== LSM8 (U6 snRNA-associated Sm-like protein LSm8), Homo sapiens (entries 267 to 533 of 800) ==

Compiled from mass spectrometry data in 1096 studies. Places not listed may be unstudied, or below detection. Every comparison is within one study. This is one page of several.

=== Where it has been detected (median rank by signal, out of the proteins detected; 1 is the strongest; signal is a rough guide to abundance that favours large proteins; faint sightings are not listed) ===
* peripheral blood leukocytes	no. 1300 of 4100 (1 study)
* EA.hy926 cells	no. 1800 of 7900 (2 studies, 1800 to 1900)
* pluripotent stem cell-derived neurons	no. 1300 of 4100 (1 study)
* epithelial cells	no. 1100 of 2900 (1 study)
* H9 embryonic stem cells	no. 1400 of 4600 (1 study)
* hTERT RPE-1 cells	no. 1600 of 6100 (2 studies, 1100 to 2200)
* HSMM-C3 cells	no. 1300 of 4100 (1 study)
* ME-1 cells	no. 1600 of 5800 (1 study)
* H1944 cells	no. 1100 of 2700 (1 study)
* peripheral blood AML blasts	no. 1600 of 5500 (1 study)
* CD8+ T cell clones	no. 1100 of 2800 (1 study)
* liver metastasis	no. 1800 of 7000 (1 study)
* KGN cells	no. 1400 of 4100 (3 studies, 1100 to 2400)
* MCF10A cells	no. 1600 of 5600 (9 studies, middle half 1300 to 1800)
* prostate	no. 1100 of 2500 (3 studies, 930 to 1200)
* MOLT-4 cells	no. 1600 of 5600 (2 studies, 1500 to 1700)
* colon goblet cells	no. 1800 of 6800 (1 study)
* T-REx-293 cells	no. 1800 of 7100 (2 studies, 970 to 2700)
* SW480 cells	no. 1800 of 6900 (7 studies, 710 to 5100)
* intestinal organoid monolayers (Homo sapiens with microbial community)	no. 1700 of 6300 (1 study)
* brain organoids (Homo sapiens with Oropouche virus)	no. 1600 of 5200 (1 study)
* esophagus	no. 1500 of 4600 (2 studies, 1200 to 1800)
* thymus	no. 1200 of 3100 (1 study)
* NCI-H23 cells	no. 1600 of 5400 (2 studies, 1200 to 2000)
* SNU-387 cells	no. 1700 of 6300 (2 studies, 860 to 2600)
* MelJuSo cells	no. 1600 of 5000 (2 studies, 1200 to 1900)
* monocyte-derived macrophages	no. 1700 of 5700 (6 studies, 1100 to 3100)
* CaOV3 cells	no. 1600 of 5000 (1 study)
* HFF-1 cells (Homo sapiens with Monkeypox virus)	no. 1200 of 3000 (1 study)
* 143B cells	no. 1500 of 4500 (1 study)
* pancreatic stellate cells	no. 1400 of 4200 (1 study)
* tonsil	no. 1300 of 3600 (2 studies, 860 to 1800)
* HCT-15 cells	no. 1700 of 5900 (2 studies, 600 to 2800)
* OCI-AML5 cells	no. 1700 of 5900 (1 study)
* HGEK-16 gingival keratinocytes (Homo sapiens with Aggregatibacter aphrophilus)	no. 1300 of 3300 (1 study)
* lymph node perfusate	no. 860 of 1500 (1 study)
* lung	no. 1400 of 3900 (8 studies, middle half 1100 to 1700)
* P12-ICHIKAWA cells	no. 1300 of 3300 (1 study)
* interventricular septum	no. 1700 of 5400 (1 study)
* MDA-MB-231 cells	no. 1500 of 4500 (31 studies, middle half 1100 to 2100)
* SK-N-SH cells (Homo sapiens with Japanese encephalitis virus)	no. 1300 of 3200 (1 study)
* brain microvascular endothelial cells	no. 1600 of 4900 (5 studies, 1000 to 2400)
* olfactory mucosa	no. 1300 of 3300 (1 study)
* HGEK-16 gingival keratinocytes (Homo sapiens with Aggregatibacter aphrophilus with Aggregatibacter actinomycetemcomitans)	no. 1300 of 3300 (1 study)
* trophoblast stem cells	no. 1600 of 5200 (2 studies, 1100 to 2200)
* urinary bladder	no. 1500 of 4600 (1 study)
* SK-N-SH cells	no. 1300 of 3300 (1 study)
* RD cells	no. 2000 of 7700 (2 studies, 1700 to 2300)
* CCRF-CEM cells	no. 1400 of 3600 (1 study)
* skin mast cells	no. 1200 of 2900 (1 study)
* PEO1 cells	no. 1800 of 6300 (1 study)
* low-density neutrophils	no. 1300 of 3200 (1 study)
* HEL92.1.7 cells	no. 1700 of 5800 (1 study)
* HCT116 cells	no. 1700 of 5400 (29 studies, middle half 1200 to 2500)
* lymphoma cell lines	no. 2200 of 9100 (1 study)
* CD4+CCR6+ T cells	no. 1600 of 5000 (1 study)
* iPSC-derived myoblasts	no. 1700 of 5700 (1 study)
* U2OS cells	no. 1800 of 5900 (16 studies, middle half 1300 to 3100)
* CD34+ bone marrow cells	no. 1500 of 4100 (1 study)
* HMC3 cells	no. 2100 of 8100 (2 studies, 1100 to 3100)
* SEM cells	no. 2100 of 8100 (1 study)
* neutrophils	no. 1300 of 3100 (4 studies, 400 to 1700)
* NCI-H292 cells	no. 1000 of 2000 (1 study)
* UM-UC-3 cells	no. 1500 of 4100 (2 studies, 1200 to 1800)
* HSB-2 cells	no. 1300 of 3300 (1 study)
* macrophages	no. 1400 of 3900 (1 study)
* U1 cells (Homo sapiens with Human immunodeficiency virus 1)	no. 1900 of 6400 (1 study)
* SK-HEP-1 cells	no. 1400 of 3600 (1 study)
* DAOY cells	no. 1800 of 5900 (2 studies, 1600 to 2000)
* RPMI-8226 cells	no. 1800 of 6200 (2 studies, 940 to 2700)
* U937 cells	no. 1700 of 5400 (6 studies, 1100 to 3200)
* internal thoracic artery endothelial cells	no. 1300 of 3000 (1 study)
* HPNE cells	no. 1700 of 4900 (1 study)
* HepAD38 cells	no. 1600 of 4400 (1 study)
* SET-2 cells	no. 1800 of 5900 (1 study)
* neural stem cell spheroids	no. 1200 of 2600 (1 study)
* Kasumi-1 cells	no. 1600 of 4500 (3 studies, 1400 to 1600)
* MIA PaCa-2 cells	no. 1700 of 5200 (9 studies, middle half 1200 to 2000)
* acute myeloid leukemia cells	no. 1600 of 4300 (1 study)
* BJ-5ta cells	no. 1900 of 6400 (1 study)
* mature monocyte-derived dendritic cells (Homo sapiens with human herpesvirus 2)	no. 1500 of 3800 (1 study)
* Calu-3 cells	no. 2100 of 7400 (2 studies, 830 to 3300)
* A375R cells	no. 1800 of 5600 (1 study)
* semen	no. 1000 of 1800 (1 study)
* lymph node	no. 1100 of 2000 (1 study)
* pancreas	no. 1900 of 6200 (3 studies, 1100 to 2000)
* RS4;11 cells	no. 1800 of 5800 (1 study)
* WM239A cells	no. 2100 of 7200 (1 study)
* SUM159PT cells	no. 1800 of 5600 (5 studies, 890 to 4200)
* enteroids	no. 1900 of 6300 (1 study)
* anus	no. 1200 of 2600 (1 study)
* monocytes	no. 1300 of 3000 (3 studies, 910 to 1700)
* NBL-S cells	no. 1500 of 3900 (1 study)
* KG-1a cells	no. 1900 of 6000 (1 study)
* QBI-293 cells	no. 2100 of 7000 (1 study)
* MEG-01 cells	no. 2100 of 7300 (2 studies, 1500 to 2700)
* HepaRG cells	no. 1200 of 2300 (2 studies)
* SUIT-2 cells	no. 1200 of 2300 (2 studies, 1100 to 1300)
* KM12 cells	no. 2000 of 6700 (1 study)
* cultured cancer cells	no. 2300 of 8300 (1 study)
* alveolar type 2 epithelial cells	no. 1300 of 2600 (1 study)
* A375 cells	no. 1900 of 5800 (15 studies, middle half 1400 to 2400)
* mature monocyte-derived dendritic cells (Homo sapiens with human herpesvirus 1)	no. 1500 of 3800 (1 study)
* HGEK-16 gingival keratinocytes	no. 1400 of 3100 (1 study)
* RH36 cells	no. 1600 of 4300 (1 study)
* DLD-1 cells	no. 1700 of 4600 (7 studies, 710 to 2600)
* adrenal gland	no. 2000 of 6300 (3 studies, 1400 to 3900)
* left ventricle myocardium	no. 1300 of 2800 (1 study)
* DU145 cells	no. 2000 of 6200 (2 studies, 1600 to 2400)
* colon	no. 1700 of 4400 (6 studies, 910 to 2700)
* 786-O cells	no. 1200 of 2200 (1 study)
* activated CD4+ T cells	no. 1500 of 3400 (1 study)
* U-87 MG cells	no. 2200 of 7400 (3 studies, 1500 to 2600)
* A673 cells	no. 2000 of 6300 (1 study)
* skin	no. 1500 of 3600 (8 studies, middle half 1200 to 1900)
* SK-N-SH cells (Homo sapiens with West Nile virus)	no. 1400 of 3200 (1 study)
* HepG2 cells	no. 2000 of 6000 (20 studies, middle half 1600 to 2400)
* Caki-1 cells	no. 1500 of 3400 (1 study)
* Capan-2 cells	no. 1200 of 2400 (3 studies, 1100 to 1600)
* PL45 cells	no. 1300 of 2500 (1 study)
* cortical organoids	no. 1800 of 4800 (5 studies, 620 to 3000)
* meninges	no. 1400 of 3100 (1 study)
* C1R cells	no. 1200 of 2200 (1 study)
* adipose-derived stem cells	no. 1400 of 3100 (1 study)
* circulating osteoprogenitor cells	no. 1400 of 2900 (1 study)
* MOLT-16 cells	no. 1500 of 3400 (1 study)
* lentoid bodies	no. 2400 of 8700 (1 study)
* iPSC-derived cortical neurons	no. 1900 of 5500 (2 studies, 680 to 3100)
* SW48 cells	no. 1500 of 3400 (1 study)
* LNCaP cells	no. 2000 of 6100 (6 studies, 880 to 2800)
* skin fibroblasts	no. 1700 of 4500 (5 studies, 1600 to 2400)
* high-grade glioma	no. 1800 of 4600 (1 study)
* aortic endothelial cells	no. 2000 of 6100 (2 studies, 1500 to 2500)
* HGEK-16 gingival keratinocytes (Homo sapiens with Aggregatibacter actinomycetemcomitans)	no. 1500 of 3300 (1 study)
* duodenum	no. 1000 of 1500 (1 study)
* 1411H cells	no. 1200 of 2100 (1 study)
* lung microvascular endothelial cells	no. 1800 of 4600 (1 study)
* choroid plexus organoids	no. 2100 of 6300 (1 study)
* appendix	no. 1200 of 2000 (1 study)
* CuFi-5 cells	no. 1600 of 3700 (1 study)
* H4 neuroglioma cells	no. 1500 of 3500 (1 study)
* colorectal tumor	no. 1900 of 5100 (4 studies, 920 to 2000)
* VCaP cells	no. 2100 of 6300 (2 studies, 1200 to 3000)
* THP-1 cells (Homo sapiens with Semliki Forest virus)	no. 1900 of 4900 (1 study)
* monocyte-derived mature dendritic cells (Homo sapiens with Human alphaherpesvirus 2)	no. 1700 of 3900 (1 study)
* low-grade serous ovarian cancer cells	no. 1500 of 3400 (1 study)
* CFPAC-1 cells	no. 1200 of 2200 (2 studies, 1200 to 1300)
* breast	no. 2000 of 5900 (3 studies, 1200 to 2200)
* limbal epithelial stem cells	no. 1700 of 4100 (1 study)
* Mono-Mac-6 cells	no. 2100 of 6000 (1 study)
* LNCaP-abl cells	no. 1200 of 1900 (1 study)
* iPSC-derived astrocytes (Homo sapiens with JC polyomavirus)	no. 2300 of 7600 (1 study)
* ileum	no. 1600 of 3500 (1 study)
* aortic smooth muscle cells	no. 2000 of 5300 (1 study)
* ECRF24 cells	no. 1600 of 3300 (1 study)
* synovial fibroblasts	no. 1700 of 4100 (2 studies, 820 to 2600)
* NCI-H2030 cells	no. 2000 of 5600 (2 studies, 1300 to 2700)
* PLB-985 cells	no. 2100 of 5900 (1 study)
* KM12SM cells	no. 2200 of 6700 (1 study)
* SW1990 cells	no. 2300 of 7000 (1 study)
* adipose tissue mast cells	no. 1500 of 3000 (1 study)
* visceral adipose tissue	no. 1100 of 1600 (1 study)
* sperm	no. 1900 of 5000 (3 studies, 1500 to 2700)
* PNT1A cells	no. 2000 of 5300 (1 study)
* bone marrow mesenchymal progenitor cells	no. 1600 of 3500 (1 study)
* HaCaT cells	no. 1900 of 4900 (6 studies, 440 to 3600)
* KBM-7 cells	no. 2400 of 7500 (1 study)
* ACHN cells	no. 1600 of 3400 (1 study)
* H4 cells	no. 2000 of 5100 (1 study)
* CD4+ CAR-T cells	no. 2000 of 5100 (1 study)
* HPDE cells	no. 1400 of 2500 (1 study)
* N/TERT keratinocytes	no. 1900 of 4700 (1 study)
* UT-7 cells	no. 2100 of 5900 (1 study)
* aortic valve	no. 1700 of 3800 (1 study)
* SIG-M5 cells	no. 2100 of 5800 (1 study)
* MCF7-TR cells	no. 1600 of 3100 (1 study)
* cerebellum	no. 1700 of 3700 (4 studies, 830 to 2200)
* A549 cells (Homo sapiens with Human adenovirus C serotype 5)	no. 2100 of 5600 (1 study)
* dermal fibroblasts	no. 2100 of 5700 (7 studies, 1200 to 3900)
* cholangiocytes	no. 2400 of 7500 (1 study)
* colon submucosa/wall	no. 1500 of 3000 (1 study)
* subcutaneous adipose tissue	no. 1900 of 4800 (2 studies, 1800 to 2100)
* T47D cells	no. 1700 of 3800 (7 studies, 1100 to 3200)
* brown adipocytes	no. 1500 of 3100 (1 study)
* olfactory neuroepithelial cells	no. 1500 of 2900 (1 study)
* kidney	no. 1500 of 3000 (5 studies, 1200 to 2500)
* ovarian carcinoma	no. 1900 of 4400 (1 study)
* SK-N-BE(2) cells (Homo sapiens with Human alphaherpesvirus 3)	no. 2100 of 5600 (1 study)
* Burkitt lymphoma tumor	no. 2000 of 4900 (1 study)
* 2102Ep cells	no. 1600 of 3200 (1 study)
* LNCaP AI cells	no. 2300 of 6700 (1 study)
* dermal lymphatic endothelial cells	no. 1900 of 4600 (1 study)
* BT-549 cells	no. 2000 of 5200 (2 studies, 1400 to 2700)
* AsPC-1 cells	no. 1800 of 4000 (3 studies, 1300 to 3400)
* iris	no. 1500 of 2800 (1 study)
* dermal microvascular endothelial cells	no. 2300 of 6700 (2 studies, 2000 to 2600)
* bile duct	no. 1900 of 4600 (1 study)
* neuroblastoma cells	no. 1800 of 3800 (1 study)
* NCI-H660 cells	no. 2800 of 9500 (1 study)
* EGI-1 cells	no. 2200 of 5800 (1 study)
* OE19 cells	no. 1600 of 3200 (1 study)
* HCA2 fibroblasts	no. 1300 of 2000 (1 study)
* PSN1 cells	no. 2700 of 8900 (1 study)
* OKF6/TERT1 cells	no. 1900 of 4100 (1 study)
* SK-OV-3 cells	no. 1900 of 4400 (4 studies, 950 to 2300)
* SQ20B cells	no. 1700 of 3200 (1 study)
* monocyte-derived mature dendritic cells	no. 1800 of 3900 (1 study)
* kidney tubules	no. 2100 of 5000 (1 study)
* brain	no. 2200 of 5700 (2 studies, 1700 to 2700)
* cartilage chondrocytes	no. 1600 of 3100 (1 study)
* cultured adipocytes	no. 2300 of 6000 (1 study)
* SK-N-SH cells (Homo sapiens with Severe acute respiratory syndrome coronavirus 2)	no. 2000 of 4600 (1 study)
* NB1 cells	no. 2700 of 8300 (2 studies, 1000 to 4400)
* SKOV3-IP1 cells	no. 2400 of 6300 (1 study)
* skin-derived mast cells	no. 1900 of 4100 (1 study)
* breast tumor	no. 2000 of 4400 (6 studies, 1600 to 2500)
* LS1034 cells	no. 2600 of 7900 (1 study)
* keratinocytes	no. 1900 of 4100 (6 studies, 1000 to 3400)
* glioblastoma stem cells	no. 1600 of 2900 (2 studies, 1500 to 1800)
* LS180 cells	no. 3100 of 11000 (1 study)
* RMG-1 cells	no. 1500 of 2500 (1 study)
* Hs 766T cells	no. 1400 of 2100 (1 study)
* tumor pericytes	no. 2200 of 5600 (1 study)
* nasal epithelium ALI culture	no. 2000 of 4300 (1 study)
* AC16 cells (Homo sapiens with Severe acute respiratory syndrome coronavirus 2)	no. 2000 of 4400 (1 study)
* skull bone marrow	no. 2000 of 4300 (1 study)
* nasal epithelium ALI culture (Homo sapiens with Severe acute respiratory syndrome coronavirus 2)	no. 2000 of 4300 (1 study)
* cerebral cortex	no. 2300 of 5500 (3 studies, 350 to 3300)
* WM-266-4 cells	no. 1500 of 2500 (1 study)
* GAMG cells	no. 2600 of 7000 (2 studies, 1600 to 3500)
* SF188 cells	no. 1600 of 2800 (1 study)
* pancreatic duct-like organoids	no. 2200 of 5200 (2 studies, 1500 to 2900)
* PANC-1 and stellate cell co-culture	no. 1400 of 2000 (1 study)
* C3A cells	no. 1800 of 3400 (1 study)
* vertebra bone marrow	no. 2300 of 5400 (1 study)
* HPAC cells	no. 1500 of 2400 (3 studies, 1300 to 2300)
* dental pulp stem cells	no. 2100 of 4400 (1 study)
* anterior lens capsule	no. 2300 of 5500 (1 study)
* lung tumor	no. 2200 of 4700 (5 studies, 1500 to 2400)
* hepatocyte spheroids	no. 1700 of 3100 (1 study)
* Ewing sarcoma cells	no. 2700 of 7300 (1 study)
* brainstem	no. 2000 of 4000 (1 study)
* pelvis bone marrow	no. 2300 of 5500 (1 study)
* astrocytes (Homo sapiens with Human immunodeficiency virus 1 with Severe acute respiratory syndrome coronavirus 2)	no. 2400 of 5600 (1 study)
* A1847 cells	no. 2100 of 4400 (1 study)
* A431/CCKBR cells	no. 1900 of 3500 (1 study)
* myocardium	no. 2500 of 6000 (1 study)
* substantia nigra	no. 2300 of 5200 (1 study)
* iPSC-derived macrophages	no. 2000 of 3700 (3 studies, 1800 to 2800)
* CD8+ CAR-T cells	no. 2600 of 6400 (1 study)
* LS174T cells	no. 2200 of 4700 (2 studies, 1600 to 2800)
* Ewing sarcoma xenograft tumors (Homo sapiens with Mus musculus)	no. 2400 of 5600 (1 study)
* liver spheroids	no. 2500 of 5900 (1 study)
* JeKo-1 cells	no. 2400 of 5500 (1 study)
* melanoma tumor	no. 1700 of 2700 (1 study)
* astrocytes (Homo sapiens with Severe acute respiratory syndrome coronavirus 2)	no. 2400 of 5600 (1 study)
* liver	no. 2200 of 4700 (15 studies, middle half 1800 to 2400)
* LM3 cells	no. 2400 of 5300 (1 study)
* iPSC-derived retinal pigment epithelium	no. 2800 of 7600 (1 study)
* pericytes (Homo sapiens with Human immunodeficiency virus 1 with Severe acute respiratory syndrome coronavirus 2)	no. 2600 of 6500 (1 study)
* HK-2 cells (Homo sapiens with Severe acute respiratory syndrome coronavirus 2)	no. 2200 of 4300 (1 study)
* A549 cells (Homo sapiens with Influenza A virus)	no. 2800 of 7100 (4 studies, 2000 to 5000)
* HPAF-II cells	no. 2000 of 3800 (2 studies, 1800 to 2300)
* pericytes (Homo sapiens with Severe acute respiratory syndrome coronavirus 2)	no. 2700 of 6500 (1 study)
* JSQ-3 cells	no. 1900 of 3300 (1 study)
* naive pluripotent stem cells	no. 2200 of 4300 (1 study)
* pancreatic tumor epithelium	no. 1900 of 3200 (1 study)